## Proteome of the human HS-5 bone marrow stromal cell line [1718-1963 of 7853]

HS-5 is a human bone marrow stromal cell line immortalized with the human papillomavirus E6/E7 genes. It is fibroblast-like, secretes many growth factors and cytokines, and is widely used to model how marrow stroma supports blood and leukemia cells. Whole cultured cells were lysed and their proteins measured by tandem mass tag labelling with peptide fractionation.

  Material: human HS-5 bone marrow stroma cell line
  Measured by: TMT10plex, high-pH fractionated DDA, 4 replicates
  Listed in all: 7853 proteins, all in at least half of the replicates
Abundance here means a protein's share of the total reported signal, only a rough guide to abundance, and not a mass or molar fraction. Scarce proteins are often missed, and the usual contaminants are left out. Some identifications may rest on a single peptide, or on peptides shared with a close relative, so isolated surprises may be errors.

TATA-binding protein-associated factor 172 (BTAF1) [A0A0A0MTH9]: 0.015%; 5'-nucleotidase domain-containing protein 2 (NT5DC2) [Q9H857]: 0.015%; Cyclin-dependent kinase 2 (CDK2) [G3V5T9]: 0.015%; La-related protein 4 (LARP4) [Q71RC2]: 0.015%; ADP-sugar pyrophosphatase (NUDT5) [A6NFX8]: 0.015%; Pre-B-cell leukemia transcription factor-interacting protein 1 (PBXIP1) [Q96AQ6]: 0.015%; Actin-binding protein WASF2 (WASF2) [Q9Y6W5]: 0.015%; S-phase kinase-associated protein 1 (SKP1) [E5RJR5]: 0.015%; Phosphatidylethanolamine-binding protein 1 (PEBP1) [P30086]: 0.015%; TBC1 domain family member 5 (TBC1D5) [Q92609]: 0.015%; COP9 signalosome complex subunit 1 (GPS1) [A0A096LP07]: 0.015%; Synapse-associated protein 1 (SYAP1) [Q96A49]: 0.015%; Replication factor C subunit 2 (RFC2) [P35250]: 0.015%; Rab11 family-interacting protein 5 (RAB11FIP5) [Q9BXF6]: 0.015%; COP9 signalosome complex subunit 4 (COPS4) [Q9BT78]: 0.015%; Vacuolar protein sorting-associated protein 16 homolog (VPS16) [Q9H269]: 0.015%; Brefeldin A-inhibited guanine nucleotide-exchange protein 1 (ARFGEF1) [Q9Y6D6]: 0.015%; RNA-binding protein EWS (EWSR1) [B0QYK0]: 0.015%; Glutathione S-transferase kappa 1 (GSTK1) [Q9Y2Q3]: 0.015%; PH-interacting protein (PHIP) [Q8WWQ0]: 0.015%; Laminin subunit beta-2 (LAMB2) [P55268]: 0.015%; Probable bifunctional dTTP/UTP pyrophosphatase/methyltransferase protein (ASMTL) [O95671]: 0.015%; Pre-rRNA-processing protein TSR1 homolog (TSR1) [Q2NL82]: 0.015%; Mitochondrial inner membrane protein OXA1L (OXA1L) [J3KNA0]: 0.015%; Mitogen-activated protein kinase kinase kinase kinase 5 (MAP4K5) [Q9Y4K4]: 0.015%; THUMP domain-containing protein 1 (THUMPD1) [Q9NXG2]: 0.015%; Nuclear autoantigen Sp-100 (SP100) [P23497]: 0.015%; Translin-associated protein X (TSNAX) [Q99598]: 0.015%; Caspase-4 (CASP4) [P49662]: 0.015%.
Glyoxylate reductase/hydroxypyruvate reductase (GRHPR) [Q9UBQ7]: 0.015%; Pyridoxal kinase (PDXK) [O00764]: 0.015%; E3 ubiquitin-protein ligase TRIM22 (TRIM22) [Q8IYM9]: 0.015%; Eukaryotic translation initiation factor 6 (EIF6) [P56537]: 0.015%; Vesicular integral-membrane protein VIP36 (LMAN2) [Q12907]: 0.014%; Integrator complex subunit 1 (INTS1) [Q8N201]: 0.014%; Histone H1.0 (H1-0) [P07305]: 0.014%; Hyaluronan mediated motility receptor (HMMR) [O75330]: 0.014%; NAD(P)H dehydrogenase [quinone] 1 (NQO1) [B4DLR8]: 0.014%; Transmembrane 9 superfamily member 2 (TM9SF2) [Q99805]: 0.014%; CLIP-associating protein 2 (CLASP2) [E3W994]: 0.014%; Cohesin subunit SA-1 (STAG1) [Q8WVM7]: 0.014%; Condensin complex subunit 2 (NCAPH) [Q15003]: 0.014%; Splicing factor 45 (RBM17) [Q96I25]: 0.014%; Small ribosomal subunit protein mS29 (DAP3) [P51398]: 0.014%; Leucine-rich repeat flightless-interacting protein 2 (LRRFIP2) [Q9Y608]: 0.014%; Nucleolar protein 10 (NOL10) [Q9BSC4]: 0.014%; Ras-related protein Rab-21 (RAB21) [Q9UL25]: 0.014%; Probable RNA-binding protein 19 (RBM19) [Q9Y4C8]: 0.014%; Heat shock 70 kDa protein 14 (HSPA14) [Q0VDF9]: 0.014%; Peroxiredoxin-4 (PRDX4) [Q13162]: 0.014%; Nuclear cap-binding protein subunit 2 (NCBP2) [P52298]: 0.014%; TBC1 domain family member 2A (TBC1D2) [Q9BYX2]: 0.014%; Rho guanine nucleotide exchange factor 10 (ARHGEF10) [O15013]: 0.014%; Glycogen [starch] synthase, muscle (GYS1) [P13807]: 0.014%; Stomatin (STOM) [P27105]: 0.014%; Neuropilin-1 (NRP1) [O14786]: 0.014%; Aldehyde dehydrogenase family 3 member A2 (ALDH3A2) [P51648]: 0.014%; Protein transport protein Sec23B (SEC23B) [Q15437]: 0.014%.
Cell growth-regulating nucleolar protein (LYAR) [Q9NX58]: 0.014%; Spliceosome RNA helicase DDX39B (DDX39B) [H0Y400]: 0.014%; MTOR-associated protein MEAK7 (MEAK7) [Q6P9B6]: 0.014%; MYG1 exonuclease (MYG1) [Q9HB07]: 0.014%; Focal adhesion kinase 1 (PTK2) [Q05397]: 0.014%; Chitinase domain-containing protein 1 (CHID1) [Q9BWS9]: 0.014%; SNW domain-containing protein 1 (SNW1) [Q13573]: 0.014%; RAB11-binding protein RELCH (RELCH) [Q9P260]: 0.014%; Mitogen-activated protein kinase kinase kinase 20 (MAP3K20) [Q9NYL2]: 0.014%; Disco-interacting protein 2 homolog B (DIP2B) [Q9P265]: 0.014%; Solute carrier family 12 member 4 (SLC12A4) [Q9UP95]: 0.014%; ATP synthase peripheral stalk subunit b, mitochondrial (ATP5PB) [P24539]: 0.014%; KIF-binding protein (KIFBP) [Q96EK5]: 0.014%; V-type proton ATPase subunit d 1 (ATP6V0D1) [F5GYQ1]: 0.014%; Transducin beta-like protein 3 (TBL3) [Q12788]: 0.014%; Nucleoporin p54 (NUP54) [Q7Z3B4]: 0.014%; TBC1 domain family member 9B (TBC1D9B) [Q66K14]: 0.014%; Small ribosomal subunit protein mS39 (PTCD3) [Q96EY7]: 0.014%; 28S ribosomal protein S27, mitochondrial (MRPS27) [G5EA06]: 0.014%; Striatin (STRN) [O43815]: 0.014%; COP9 signalosome complex subunit 5 (COPS5) [Q92905]: 0.014%; Quinone oxidoreductase PIG3 (TP53I3) [Q53FA7]: 0.014%; Farnesyl pyrophosphate synthase (FDPS) [P14324]: 0.014%; Tubulin-specific chaperone A (TBCA) [E5RIW3]: 0.014%; Apoptosis regulator BAX (BAX) [Q07812]: 0.014%; GMP reductase (GMPR2) [A0A087WWM4]: 0.014%; Protein VAC14 homolog (VAC14) [Q08AM6]: 0.014%; KRR1 small subunit processome component homolog (KRR1) [Q13601]: 0.014%; Actin-binding LIM protein 3 (ABLIM3) [O94929]: 0.014%.
Cell surface hyaluronidase CEMIP2 (CEMIP2) [Q9UHN6]: 0.014%; DNA fragmentation factor subunit alpha (DFFA) [O00273]: 0.014%; Transforming protein RhoA (RHOA) [P61586]: 0.014%; Histone deacetylase complex subunit SAP18 (SAP18) [O00422]: 0.014%; N-alpha-acetyltransferase 50 (NAA50) [E7EQ69]: 0.014%; 5'-AMP-activated protein kinase catalytic subunit alpha-1 (PRKAA1) [Q13131]: 0.014%; NADH-cytochrome b5 reductase 1 (CYB5R1) [Q9UHQ9]: 0.014%; Serine/arginine-rich-splicing factor 7 (SRSF7) [A0A0B4J1Z1]: 0.014%; TBC1 domain family member 2B (TBC1D2B) [Q9UPU7]: 0.014%; Proteasome activator complex subunit 4 (PSME4) [Q14997]: 0.014%; Phosphomannomutase 2 (PMM2) [O15305]: 0.014%; Protein FAM91A1 (FAM91A1) [E7ER68]: 0.014%; S-adenosylhomocysteine hydrolase-like protein 1 (AHCYL1) [O43865]: 0.014%; Nuclear RNA export factor 1 (NXF1) [Q9UBU9]: 0.014%; Protein phosphatase 3 catalytic subunit alpha (PPP3CA) [Q08209]: 0.014%; Large ribosomal subunit protein eL22 (RPL22) [P35268]: 0.014%; Galectin-8 (LGALS8) [O00214]: 0.014%; NFX1-type zinc finger-containing protein 1 (ZNFX1) [Q9P2E3]: 0.014%; Aldehyde dehydrogenase 1A1 (ALDH1A1) [P00352]: 0.014%; Histone-arginine methyltransferase CARM1 (CARM1) [Q86X55]: 0.014%; Reticulon-3 (RTN3) [O95197]: 0.014%; Coatomer subunit gamma-2 (COPG2) [Q9UBF2]: 0.014%; Lipopolysaccharide-responsive and beige-like anchor protein (LRBA) [P50851]: 0.014%; Testis-expressed protein 10 (TEX10) [Q9NXF1]: 0.014%; Leucine carboxyl methyltransferase 1 (LCMT1) [Q9UIC8]: 0.014%; Kinesin-like protein KIF2A (KIF2A) [O00139]: 0.014%; Probable ATP-dependent RNA helicase DDX10 (DDX10) [Q13206]: 0.014%; PHD finger protein 6 (PHF6) [A0A0D9SGE8]: 0.014%; Transcriptional activator protein Pur-alpha (PURA) [Q00577]: 0.014%.
Synaptojanin-1 (SYNJ1) [A0A0D9SGJ6]: 0.014%; Calcium-binding protein 39 (CAB39) [Q9Y376]: 0.014%; Dolichol-phosphate mannosyltransferase subunit 1 (DPM1) [H0Y368]: 0.014%; Transmembrane emp24 domain-containing protein 10 (TMED10) [P49755]: 0.014%; Zinc finger CCCH domain-containing protein 7A (ZC3H7A) [Q8IWR0]: 0.014%; CCA tRNA nucleotidyltransferase 1, mitochondrial (TRNT1) [Q96Q11]: 0.014%; Vacuolar protein sorting-associated protein 26A (VPS26A) [O75436]: 0.014%; Charged multivesicular body protein 1b (CHMP1B) [Q7LBR1]: 0.014%; Proteasome subunit beta type-1 (PSMB1) [P20618]: 0.014%; Thioredoxin-like protein 1 (TXNL1) [O43396]: 0.014%; Nuclear-interacting partner of ALK (ZC3HC1) [C9J0I9]: 0.014%; Uncharacterized protein (A0A096LPI6): 0.014%; Leucine--tRNA ligase, mitochondrial (LARS2) [Q15031]: 0.014%; RNA transcription, translation and transport factor protein (RTRAF) [Q9Y224]: 0.014%; Transmembrane protein 263 (TMEM263) [Q8WUH6]: 0.014%; Histidine--tRNA ligase, mitochondrial (HARS2) [P49590]: 0.013%; Kinetochore protein Nuf2 (NUF2) [Q9BZD4]: 0.013%; Transcription factor A, mitochondrial (TFAM) [Q00059]: 0.013%; MYND-type zinc finger-containing chromatin reader ZMYND8 (ZMYND8) [Q9ULU4]: 0.013%; Phosphofurin acidic cluster sorting protein 1 (PACS1) [Q6VY07]: 0.013%; Very-long-chain enoyl-CoA reductase (TECR) [Q9NZ01]: 0.013%; High mobility group protein B2 (HMGB2) [P26583]: 0.013%; Serine/threonine-protein kinase SMG1 (SMG1) [Q96Q15]: 0.013%; Protein PBDC1 (PBDC1) [Q9BVG4]: 0.013%; Mitofusin-2 (MFN2) [O95140]: 0.013%; Isocitrate dehydrogenase (IDH3B) [A0A087WZN1]: 0.013%; Y-box-binding protein 1 (YBX1) [P67809]: 0.013%; Sphingosine-1-phosphate lyase 1 (SGPL1) [O95470]: 0.013%; Adenylate kinase 4, mitochondrial (AK4) [P27144]: 0.013%.
Ubiquitin-associated and SH3 domain-containing protein B (UBASH3B) [Q8TF42]: 0.013%; Serine/threonine-protein phosphatase 2A 55 kDa regulatory subunit B alpha isoform (PPP2R2A) [P63151]: 0.013%; Deoxycytidine kinase (DCK) [P27707]: 0.013%; Exosome complex component RRP45 (EXOSC9) [Q06265]: 0.013%; FAST kinase domain-containing protein 4 (TBRG4) [Q969Z0]: 0.013%; SURP and G-patch domain-containing protein 2 (SUGP2) [M0R2Z9]: 0.013%; Protein NEDD8-MDP1 (NEDD8) [E9PL57]: 0.013%; PX domain-containing protein kinase-like protein (PXK) [A0A0C4DG95]: 0.013%; Putative lipid scramblase CLPTM1 (CLPTM1) [O96005]: 0.013%; U2 small nuclear ribonucleoprotein A' (SNRPA1) [P09661]: 0.013%; Actin, cytoplasmic 2 (ACTG1) [K7EM38]: 0.013%; Rho guanine nucleotide exchange factor 18 (ARHGEF18) [Q6ZSZ5]: 0.013%; Solute carrier family 38 member 10 (SLC38A10) [Q9HBR0]: 0.013%; Transcriptional regulator protein Pur-beta (PURB) [Q96QR8]: 0.013%; Twinfilin-2 (TWF2) [Q6IBS0]: 0.013%; Inositol polyphosphate 5-phosphatase OCRL (OCRL) [Q01968]: 0.013%; Nucleosome assembly protein 1-like 1 (NAP1L1) [F8W543]: 0.013%; Tetraspanin (CD81) [A6NMH8]: 0.013%; Tetratricopeptide repeat protein 1 (TTC1) [Q99614]: 0.013%; CDKN2A-interacting protein (CDKN2AIP) [Q9NXV6]: 0.013%; COP9 signalosome complex subunit 6 (COPS6) [E7EM64]: 0.013%; E3 ubiquitin-protein ligase MYCBP2 (MYCBP2) [O75592]: 0.013%; Importin-8 (IPO8) [O15397]: 0.013%; tRNA (guanine(6)-N(2))-methyltransferase THUMP3 (THUMPD3) [Q9BV44]: 0.013%; Histone-lysine N-methyltransferase SETD7 (SETD7) [Q8WTS6]: 0.013%; Phospholipid-transporting ATPase (ATP11C) [A0A067XG54]: 0.013%; Eukaryotic translation initiation factor 3 subunit D (EIF3D) [O15371]: 0.013%; Rac GTPase-activating protein 1 (RACGAP1) [Q9H0H5]: 0.013%; Ribosomal protein L37 (RPL37) [D6RG19]: 0.013%.
Carbonyl reductase [NADPH] 3 (CBR3) [O75828]: 0.013%; U1 small nuclear ribonucleoprotein A (SNRPA) [P09012]: 0.013%; Nascent polypeptide-associated complex subunit alpha, muscle-specific form (NACA) [E9PAV3]: 0.013%; Superkiller complex protein 8 (SKIC8) [Q9GZS3]: 0.013%; Mitochondrial-processing peptidase subunit beta (PMPCB) [O75439]: 0.013%; Helicase-like transcription factor (HLTF) [A0A0C4DGA6]: 0.013%; Thymidylate kinase (DTYMK) [P23919]: 0.013%; Protein KRI1 homolog (KRI1) [Q8N9T8]: 0.013%; ESF1 homolog (ESF1) [Q9H501]: 0.013%; Exosome complex exonuclease RRP44 (DIS3) [Q9Y2L1]: 0.013%; Dehydrogenase/reductase SDR family member 7 (DHRS7) [Q9Y394]: 0.013%; Serine/threonine-protein phosphatase 4 regulatory subunit 1 (PPP4R1) [Q8TF05]: 0.013%; G-rich sequence factor 1 (GRSF1) [F5H5I6]: 0.013%; Mitogen-activated protein kinase 1 (MAPK1) [P28482]: 0.013%; Ras GTPase-activating protein nGAP (RASAL2) [Q9UJF2]: 0.013%; NEDD8 ultimate buster 1 (NUB1) [H3BM14]: 0.013%; Twinfilin-1 (TWF1) [Q12792]: 0.013%; Prefoldin subunit 4 (PFDN4) [Q9NQP4]: 0.013%; Rho-related GTP-binding protein RhoG (RHOG) [P84095]: 0.013%; RAC-beta serine/threonine-protein kinase (AKT2) [P31751]: 0.013%; DBIRD complex subunit ZNF326 (ZNF326) [Q5BKZ1]: 0.013%; Nucleolar protein 14 (NOP14) [P78316]: 0.013%; Interferon-induced protein 44 (IFI44) [Q8TCB0]: 0.013%; Isocitrate dehydrogenase [NADP], mitochondrial (IDH2) [P48735]: 0.013%; E3 ubiquitin-protein ligase TRIM21 (TRIM21) [P19474]: 0.013%; Melanoma-associated antigen D1 (MAGED1) [Q9Y5V3]: 0.013%; mRNA export factor (RAE1) [E9PQ57]: 0.013%; UMP-CMP kinase (CMPK1) [P30085]: 0.013%; Thioredoxin-related transmembrane protein 2 (TMX2) [Q9Y320]: 0.013%.
Protein PRRC2A (PRRC2A) [P48634]: 0.013%; Telomerase reverse transcriptase (TERT) [O14746]: 0.013%; Serine/arginine-rich splicing factor 5 (SRSF5) [Q13243]: 0.013%; Exocyst complex component 3 (EXOC3) [O60645]: 0.013%; E3 ubiquitin-protein ligase TRIM32 (TRIM32) [Q13049]: 0.013%; Cell division cycle 2, G1 to S and G2 to M, isoform CRA_a (CDK1) [A0A024QZP7]: 0.013%; E3 ubiquitin-protein ligase Itchy homolog (ITCH) [Q96J02]: 0.013%; RNA polymerase II-associated factor 1 homolog (PAF1) [Q8N7H5]: 0.013%; 60S ribosomal export protein NMD3 (NMD3) [C9JA08]: 0.013%; Coiled-coil domain-containing protein 22 (CCDC22) [O60826]: 0.013%; Surfeit locus protein 6 (SURF6) [O75683]: 0.013%; Atlastin-2 (ATL2) [B5MCN0]: 0.013%; G-patch domain and KOW motifs-containing protein (GPKOW) [Q92917]: 0.013%; Macrophage-capping protein (CAPG) [P40121]: 0.013%; Ribosome biogenesis protein BOP1 (BOP1) [Q14137]: 0.013%; Acyl-CoA-binding domain-containing protein 5 (ACBD5) [B7Z2R7]: 0.013%; Ribonucleoside-diphosphate reductase subunit M2 (RRM2) [P31350]: 0.013%; Sequestosome-1 (SQSTM1) [Q13501]: 0.013%; DNA mismatch repair protein Msh3 (MSH3) [P20585]: 0.013%; F-actin-capping protein subunit alpha-2 (CAPZA2) [P47755]: 0.013%; Rab GTPase-activating protein 1-like (RABGAP1L) [Q5R372]: 0.013%; Heme oxygenase 2 (HMOX2) [P30519]: 0.013%; Signal transducer and activator of transcription 5B (STAT5B) [P51692]: 0.013%; SUN domain-containing protein 2 (SUN2) [Q9UH99]: 0.013%; N-terminal kinase-like protein (SCYL1) [E9PK59]: 0.013%; Conserved oligomeric Golgi complex subunit 1 (COG1) [Q8WTW3]: 0.013%; ARHGAP12 protein (ARHGAP12) [Q1RLN5]: 0.013%; Protein diaphanous homolog 2 (DIAPH2) [O60879]: 0.013%; Lethal(2) giant larvae protein homolog 1 (LLGL1) [Q15334]: 0.013%.
Beta-centractin (ACTR1B) [P42025]: 0.013%; Gamma-tubulin complex component 2 (TUBGCP2) [Q9BSJ2]: 0.013%; Nucleoporin p58/p45 (NUP58) [H7BYF2]: 0.013%; NADPH:adrenodoxin oxidoreductase, mitochondrial (FDXR) [A0A0C4DFN8]: 0.013%; Transcription elongation factor B (SIII), polypeptide 3 (110kDa, elongin A), isoform CRA_a (TCEB3) [A0A024RAC6]: 0.013%; RNA-binding protein 5 (RBM5) [P52756]: 0.013%; Ras-related protein Ral-A (RALA) [P11233]: 0.013%; Acylglycerol kinase, mitochondrial (AGK) [Q53H12]: 0.013%; Golgi reassembly-stacking protein 2 (GORASP2) [Q9H8Y8]: 0.013%; WD repeat-containing protein 5 (WDR5) [P61964]: 0.013%; YTH domain-containing family protein 2 (YTHDF2) [Q9Y5A9]: 0.013%; Protein phosphatase 1B (PPM1B) [O75688]: 0.013%; GPI-anchor transamidase component PIGT (PIGT) [Q969N2]: 0.013%; ATP-dependent zinc metalloprotease YME1L1 (YME1L1) [Q96TA2]: 0.013%.